## ispG (4-hydroxy-3-methylbut-2-en-1-yl diphosphate synthase (flavodoxin)), Proteus mirabilis [B4EZT3]

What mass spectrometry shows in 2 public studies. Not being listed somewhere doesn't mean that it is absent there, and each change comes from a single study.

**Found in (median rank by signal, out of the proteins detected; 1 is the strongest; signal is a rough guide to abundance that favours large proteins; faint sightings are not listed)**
• cultured cells; rank 310 of 1700 (1 study)
• biofilm (Proteus mirabilis with Escherichia coli with Enterococcus faecalis); rank 930 of 5700 (1 study)
• biofilm (Proteus mirabilis with Enterococcus faecalis); rank 890 of 5000 (1 study)
• biofilm (Proteus mirabilis with Escherichia coli); rank 920 of 5300 (1 study)